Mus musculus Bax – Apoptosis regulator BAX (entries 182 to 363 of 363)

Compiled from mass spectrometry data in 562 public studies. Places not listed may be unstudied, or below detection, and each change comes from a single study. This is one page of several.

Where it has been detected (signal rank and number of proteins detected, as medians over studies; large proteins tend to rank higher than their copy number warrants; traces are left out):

* ML-1 cells	no. 2400 of 7000 (1 study)
* lung fibroblasts	no. 2400 of 7100 (1 study)
* oocytes and preimplantation embryos	no. 1500 of 2600 (1 study)
* spinal cord neural stem cells	no. 2100 of 5400 (1 study)
* hypothalamus	no. 2400 of 6700 (4 studies, 2200 to 2700)
* lens	no. 1600 of 3100 (2 studies, 1600 to 1700)
* testis	no. 2700 of 8400 (5 studies, 1500 to 3300)
* back skin	no. 1800 of 3600 (1 study)
* intestinal crypts	no. 1800 of 3800 (2 studies, 1000 to 2700)
* dorsal root ganglion	no. 2700 of 7900 (3 studies, 2000 to 3200)
* nucleus pulposus	no. 2000 of 4300 (1 study)
* heart	no. 2100 of 4700 (16 studies, middle half 1700 to 2800)
* full-grown oocytes	no. 2000 of 4200 (1 study)
* brain	no. 2400 of 6000 (25 studies, middle half 2200 to 2700)
* spermatogonia	no. 2400 of 5900 (2 studies, 2200 to 2500)
* colon	no. 2300 of 5700 (6 studies, 2100 to 3300)
* ovary	no. 2600 of 6900 (2 studies, 1900 to 3200)
* round spermatids	no. 2400 of 6100 (2 studies, 1800 to 3000)
* B16-F10 cells	no. 2700 of 7400 (1 study)
* kidney abscess (Mus musculus with Staphylococcus aureus)	no. 1400 of 2100 (1 study)
* liver	no. 2300 of 5400 (51 studies, middle half 1900 to 2700)
* subcutaneous white adipose tissue	no. 2400 of 6100 (3 studies, 2100 to 3200)
* blood basophils	no. 1900 of 3700 (1 study)
* hippocampus	no. 2300 of 5500 (21 studies, middle half 1800 to 3200)
* E0771 cells	no. 2400 of 6000 (1 study)
* B cells	no. 2600 of 6800 (2 studies, 1300 to 3900)
* visceral adipose tissue	no. 3000 of 8700 (1 study)
* blood plasma	no. 1600 of 2400 (1 study)
* diaphragm	no. 2500 of 6100 (1 study)
* RAW264.7 cells (Mus musculus with Streptococcus suis)	no. 1700 of 2800 (1 study)
* podocytes	no. 2800 of 7400 (1 study)
* liver sinusoidal endothelial cells	no. 2700 of 6500 (1 study)
* aortic root	no. 1600 of 2400 (1 study)
* cortical thymic epithelial cells	no. 1800 of 2900 (1 study)
* NSC-34 cells	no. 2600 of 6300 (1 study)
* colon epithelial cells	no. 2300 of 4700 (5 studies, 1900 to 4500)
* skeletal muscle	no. 2100 of 3800 (7 studies, 1500 to 3600)
* nucleus accumbens	no. 2500 of 5400 (1 study)
* cecum	no. 2300 of 4200 (1 study)
* epididymal white adipose tissue	no. 2800 of 6200 (3 studies, 2400 to 3200)
* olfactory bulb	no. 2100 of 3600 (3 studies, 1400 to 3700)
* morula	no. 2300 of 4300 (2 studies, 1700 to 2900)
* subcutaneous adipose tissue	no. 3300 of 8700 (1 study)
* alveolar type 2 cells	no. 2300 of 3700 (1 study)
* spinal cord	no. 2200 of 3400 (4 studies, 1200 to 4500)
* embryo head	no. 3200 of 7400 (1 study)
* kidney medullary cells	no. 2400 of 4200 (1 study)
* corpus callosum	no. 2700 of 5100 (2 studies, 1900 to 3500)
* kidney	no. 2800 of 5700 (13 studies, middle half 2000 to 3000)
* cerebral cortex	no. 3100 of 6300 (7 studies, 1300 to 4300)
* cerebellum	no. 3100 of 6600 (5 studies, 1500 to 3800)
* spinal cord stem cell cultures	no. 2700 of 4900 (1 study)
* right ventricle	no. 2700 of 4800 (2 studies, 2400 to 3000)
* cardiomyocytes	no. 3000 of 5800 (2 studies, 2900 to 3000)
* Paneth cells	no. 2700 of 4600 (1 study)
* mIMCD-3 cells	no. 2800 of 5100 (2 studies, 2500 to 3100)
* sublingual gland	no. 2500 of 3900 (1 study)
* aorta	no. 2600 of 4000 (4 studies, 840 to 3000)
* frontal cortex	no. 3000 of 5400 (2 studies, 2200 to 3800)
* forebrain excitatory neurons	no. 2800 of 4700 (1 study)
* brown adipose tissue	no. 3000 of 5400 (4 studies, 2900 to 3200)
* LLC cells	no. 3100 of 5500 (1 study)
* prefrontal cortex	no. 3400 of 6400 (1 study)
* dentate gyrus granule cell layer	no. 2600 of 3700 (1 study)
* colon epithelium (Mus musculus with Citrobacter rodentium)	no. 3400 of 6300 (1 study)
* submandibular gland	no. 2700 of 3900 (1 study)
* gastric epithelial cells	no. 2900 of 4400 (1 study)
* late 2-cell embryo	no. 3200 of 5200 (2 studies, 3000 to 3300)
* Paneth cells (Mus musculus with Salmonella enterica)	no. 3000 of 4600 (1 study)
* striatum	no. 3500 of 6100 (4 studies, 2400 to 5800)
* late 1-cell embryo	no. 3300 of 5200 (2 studies, 3100 to 3500)
* primary neurons	no. 4400 of 9200 (1 study)
* kidney tubules	no. 3600 of 6100 (2 studies, 3500 to 3600)
* left ventricle	no. 3300 of 4900 (4 studies, 2400 to 3800)
* adipose tissue	no. 4100 of 6500 (1 study)
* thalamus	no. 4900 of 8800 (1 study)
* mammary xenograft tumor (Homo sapiens with Mus musculus)	no. 5000 of 8100 (1 study)
* kidney glomerulus	no. 5800 of 8800 (1 study)

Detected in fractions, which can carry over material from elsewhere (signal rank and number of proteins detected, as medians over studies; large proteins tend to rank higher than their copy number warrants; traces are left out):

* bone marrow, cytoplasm	no. 550 of 7300 (1 study)
* bone marrow, membranes	no. 660 of 8500 (1 study)
* embryonic fibroblasts, cytoplasm	no. 320 of 2000 (1 study)
* GT1-7 cells, light organelle pellet	no. 440 of 3500 (1 study)
* E0771 LM2 cells, plasma membrane	no. 440 of 3300 (1 study)
* cortical cultures, culture medium (Mus musculus with Human alphaherpesvirus 1)	no. 440 of 2600 (1 study)
* stem cells, chromatin	no. 570 of 4300 (1 study)
* GT1-7 cells, mitochondria	no. 510 of 3400 (1 study)
* gonadal white adipocytes, culture medium	no. 770 of 6900 (1 study)
* small intestinal epithelial cells, cytosol	no. 700 of 4900 (1 study)
* bone marrow-derived dendritic cells, phagosomes	no. 500 of 2300 (1 study)
* cortical cultures, culture medium	no. 550 of 2500 (1 study)
* C2C12 cells, cytoplasm	no. 980 of 6900 (1 study)
* embryonic stem cells, nucleus	no. 940 of 5400 (2 studies, 800 to 1100)
* dental epithelium, nucleus	no. 580 of 2000 (1 study)
* RAW264.7 cells, phagosomes	no. 690 of 2800 (1 study)
* 8661 pancreatic cancer cells, culture medium	no. 680 of 2600 (1 study)
* frontal cortex, synaptosomes	no. 750 of 3000 (1 study)
* astrocytes, culture medium	no. 840 of 3400 (1 study)
* hepatic stellate cells, cytosol	no. 850 of 3100 (1 study)
* cortical neuron neurites, neurites	no. 1000 of 4500 (1 study)
* 9091 pancreatic cancer cells, culture medium	no. 810 of 2700 (1 study)
* J774 macrophages, light membranes	no. 870 of 3100 (1 study)
* embryonic fibroblasts, membranes	no. 960 of 3700 (1 study)
* brain microvessels, microvascular fragments	no. 1500 of 9100 (1 study)
* pluripotent stem cells, chromatin	no. 1300 of 5600 (1 study)
* brain, extracellular vesicles	no. 1100 of 3700 (1 study)
* small intestinal epithelial cells, membranes	no. 1500 of 6400 (1 study)
* embryonic stem cells, chromatin	no. 1800 of 7900 (1 study)
* cortical neuron soma, soma	no. 1600 of 5800 (1 study)
* hippocampus, cytosol	no. 1900 of 7800 (1 study)
* cerebral cortex, cytosol	no. 2300 of 8200 (1 study)

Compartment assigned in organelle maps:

* cytosol	RAW264.7 cells
* mitochondrion	cortical neurons, primary neurons

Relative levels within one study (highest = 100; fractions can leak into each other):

* spleen 100, thymus 68, lung 24
* blastocyst 100, morula 48, late 1-cell embryo 41, 8-cell embryo 40, down to MII oocytes 26
* cultured microglia 100, BV-2 cells 96, microglia 45
* lung 100, small intestine 100, spleen 70, large intestine 68, down to skeletal muscle 20
* fractions of neural stem cells: cytosol 100, whole 72, nucleus 25
* fractions of 4T1 cells: 2800 g pellet 100, blebbisomes 83, large extracellular vesicles 45, motile vesicles 24, down to small extracellular vesicles 22

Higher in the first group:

* activated vs naive, in primary B cells from mouse lymph nodes: 2.3× (n=3)
* TLR9 ligand added vs none, in wild-type B cells stimulated with anti-IgM and anti-CD40, in splenic CD23+ B cells from mice, purified and stimulated in vitro: 1.5× (n=4)
* TLR9 ligand added vs none, in Rock1 knockout B cells stimulated with anti-IgM and anti-CD40, in splenic CD23+ B cells from mice, purified and stimulated in vitro: 1.5× (n=4)
* quizartinib (24 h) vs untreated, in mouse Ba/F3 cells expressing FLT3-ITD with the insertion in the juxtamembrane domain: 1.8× (n=4)
* quizartinib (24 h) vs untreated, in mouse Ba/F3 cells expressing FLT3-ITD with the insertion in the tyrosine kinase domain: 1.6× (n=4)
* blastocyst vs full-grown oocyte, in blastocysts from C57BL/6J female x PWK/PhJ male mice, cultured in vitro from 8-cell embryos vs full-grown oocytes of C57BL/6J female mice: 5.1× (n=2)
* high-fat diet vs normal chow diet, in interscapular brown adipose tissue of mice: 1.4× (n=4)
* lysolecithin lesion at 7 dpi vs no injection, in corpus callosum of mice: 1.6× (n=4)
* lysolecithin lesion at 14 dpi vs no injection, in corpus callosum of mice: 1.7× (n=5)
* ZNG1 mutant vs wild type, both with Beng50, in cultured mouse cells with mutant ZNG1 vs cultured mouse cells with wild-type ZNG1: 1.7× (n=4)
* day 3 vs day 0 of reprogramming, CYLD-deficient, in mouse embryonic fibroblasts and early iPSC colonies during reprogramming with Yamanaka factors: 1.9× (n=3)
* muscle-specific Taz knockout vs wild type, both on high-fat diet with fish oil, in gastrocnemius muscle of adult male mice: 1.5× (n=4)
* 48 h vs 0 h, in mouse embryonic stem cell-derived gastruloids: 1.5× (n=3)
* medium from Atg7 knockout adipocytes vs medium from wild type adipocytes, both on high-fat diet, in medium conditioned for 24 h by gonadal white adipose tissue adipocytes from high-fat-diet-fed mice: 1.9× (n=4)
* Bud23 knockout (Mck-Cre) vs Cre-negative littermate control, in hearts of 26-day-old Bud23 fl/fl mice: 2.9× (n=3)
* Ssbp1 knockout vs control, in ultrapure mitochondria isolated from hearts of 17-week-old mice: 4.4× (n=5)
* heterozygous Chchd10 mutant knock-in vs wild type, in heart tissue of mice: 1.7× (n=4)
* cardiac-specific Cox10 knockout vs wild type, in heart of young mice: 1.5× (n=5)
* Polrmt knockout vs control, in Percoll-purified mitochondria from hearts of mice: quantified only in Polrmt KO (n=9)
* Tfam knockout vs control, in Percoll-purified mitochondria from hearts of mice: quantified only in Tfam KO (n=2)
* Barth syndrome model vs wild type, both given solvent, in heart tissue of mice: 4.4× (n=3)
* Pam3CSK4 (100 ng/mL, 6 h) vs untreated, in immortalized bone-marrow-derived macrophages from mice: 1.5× (n=3)
* extracellular Kdo2-lipid A (1 ng/mL, 24 h) vs untreated, in immortalized bone-marrow-derived macrophages from mice: 1.6× (n=3)
* transfected Kdo2-lipid A (1 ng/mL, 24 h) vs untreated, in immortalized bone-marrow-derived macrophages from mice: 1.6× (n=3)
* Pam3CSK4 priming then transfected Kdo2-lipid A vs untreated, in immortalized bone-marrow-derived macrophages from mice: 1.5× (n=3)
* Pam3CSK4 priming then transfected lipid IVa vs untreated, in immortalized bone-marrow-derived macrophages from mice: 1.6× (n=3)
* unilateral ureteral obstruction vs sham operation, in kidney of adult mice: 1.9× (n=5)
* CCl4 vs olive oil control, in liver of male C57BL/6 mice: 1.3× (n=3)
* hepatocyte Tsc1 knockout vs wild type, in livers of adult female mice after 24 h fasting: 1.4× (n=4)
* hepatocyte Tsc1 knockout with RagA GTP vs wild type, in livers of adult female mice after 24 h fasting: 2× (n=4)
* liver-specific Lonp1 knockout vs wild type, in liver of mice: 3.8× (n=3)
* hepatocyte-specific Atg7 knockout vs control, in cytoplasmic fraction of livers from 3-month-old C57BL/6 mice: 3×
* hepatocyte Atg7 knockout with p62 S351A vs control, in cytoplasmic fraction of livers from 3-month-old C57BL/6 mice: 2×
* bleomycin vs saline, in Vcan heterozygous mice, in lung tissue of mice: 1.9× (n=3)
* 4F mini-oocytes (day 21) vs in vivo fully grown oocytes, in oocyte-like cells (mini-oocytes) induced in culture from mouse embryonic stem cells vs fully grown oocytes collected from ovaries of mice: 4.1× (n=3)
* 8F mini-oocytes (day 21) vs in vivo fully grown oocytes, in oocyte-like cells (mini-oocytes) induced in culture from mouse embryonic stem cells vs fully grown oocytes collected from ovaries of mice: 4.5× (n=3)
* spared nerve injury vs sham surgery, 14 days after, in sciatic nerve of 4-week-old male mice: 1.6× (n=6)

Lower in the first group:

* trametinib plus nintedanib (7 days) vs untreated, in secreted proteins in concentrated culture supernatant of mouse 9091 pancreatic cancer cells: 1.6× (n=3)
* high-fat diet vs normal chow diet, in aorta arch of adult male Ldlr-/- mice: 1.7× (n=5)
* 4 weeks vs 1 week of age, in brain of C57BL/6J mice: 2.5× (n=9)
* wild-type C. rodentium-attached cells (6 dpi) vs uninfected, in EpCAM+ colonic epithelial cells sorted from distal colon of C57BL/6 mice: 7.4× (n=3)
* CRM12 C. rodentium-attached cells (6 dpi) vs uninfected, in EpCAM+ colonic epithelial cells sorted from distal colon of C57BL/6 mice: 4.7× (n=3)
* C. rodentium-attached vs non-attached cells, wild-type infection at 6 dpi, in EpCAM+ colonic epithelial cells sorted from distal colon of C57BL/6 mice: 2.6× (n=3)
* C. rodentium-attached vs non-attached cells, CRM12 infection at 6 dpi, in EpCAM+ colonic epithelial cells sorted from distal colon of C57BL/6 mice: 2.1× (n=3)
* lanifibranor (30 mg/kg, 21 days) vs vehicle, in liver of female Lal-/- (lysosomal acid lipase-deficient) mice: 1.5× (n=4)
* p62 T352A knock-in vs p62 wild type, both with hepatocyte Atg7 knockout, in cytoplasmic fraction of livers from 3-month-old C57BL/6 mice: 2×
* 32 °C vs 37 °C, both in 350 mOsm/l medium, in quiescent primary lung fibroblasts from mice, grown to confluence in culture: 1.3× (n=2)
* postnatal day 5 vs day 2, in oocytes isolated from mouse ovaries: 3× (n=6)
* postnatal day 10 vs day 5, in oocytes isolated from mouse ovaries: 2.1× (n=6)
* postnatal day 15 vs day 10, in oocytes isolated from mouse ovaries: 3.1× (n=6)
* Tekt5 knockout vs wild type, in epididymal spermatozoa of adult C57BL/6J mice: quantified only in wild type (n=3)

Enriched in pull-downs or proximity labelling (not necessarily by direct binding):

* CD5-OST pull-down vs wild-type control pull-down, anti-CD3 and anti-CD4 stimulation for 30 s, in Strep-Tactin pull-downs from short-term expanded primary CD4+ T cells of mice: 10× (n=3)
* CD5-OST pull-down vs wild-type control pull-down, anti-CD3 and anti-CD4 stimulation for 300 s, in Strep-Tactin pull-downs from short-term expanded primary CD4+ T cells of mice: 3.4× (n=3)
* CD5-OST pull-down vs wild-type control pull-down, pervanadate for 300 s, in Strep-Tactin pull-downs from short-term expanded primary CD4+ T cells of mice: 3.4× (n=3)
* MCL-1-Flag anti-FLAG pull-down vs GFP control pull-down, in anti-FLAG immunoprecipitates of liver mitochondria from Mcl1-conditional mice: 82× (n=2)

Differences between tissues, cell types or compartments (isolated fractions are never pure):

* MoVes vs large EVs, in extracellular vesicles from mouse 4T1 breast cancer cells: 2.1× lower (n=3)
* brain capillary fraction vs whole brain lysate, in Mus musculus: 2× lower (n=4)
* GFP-positive interneurons vs GFP-negative cells, both sham, in Mus musculus: 1.6× higher (n=6)
* BFP-positive vs reporter-negative cells, in FACS-sorted cells from mouse embryonic stem cell-derived gastruloids: 1.7× higher (n=3)
* nucleus vs whole cell input, in mouse neural stem cells: 2.9× lower (n=4)
* nucleus vs cytosol, in mouse neural stem cells: 4.1× lower (n=4)
* pDC vs cDC2, in Mus musculus: 1.6× lower (n=4)
* thymus vs spleen, in Mus musculus: 1.6× lower (n=3)

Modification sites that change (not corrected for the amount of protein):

* S4 phosphorylation (Q07813): etoposide (0.5 µM, 4 h) vs untreated, in mouse embryonic stem cells grown in SILAC medium: 1.7× higher (n=2)